# AOX1 aldehyde oxidase, Equus caballus

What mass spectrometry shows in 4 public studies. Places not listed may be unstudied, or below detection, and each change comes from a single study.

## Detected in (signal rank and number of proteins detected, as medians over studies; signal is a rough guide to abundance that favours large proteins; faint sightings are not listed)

right atrium	#260 of 3900 (2 studies, 250 to 270)
right ventricle	#320 of 4600 (1 study)
left ventricle	#310 of 3600 (2 studies, 260 to 360)
left atrium	#320 of 3100 (3 studies, 290 to 1100)
common digital extensor tendon	#450 of 3800 (1 study)
deep digital flexor tendon	#520 of 3900 (1 study)
superficial digital flexor tendon	#600 of 4600 (1 study)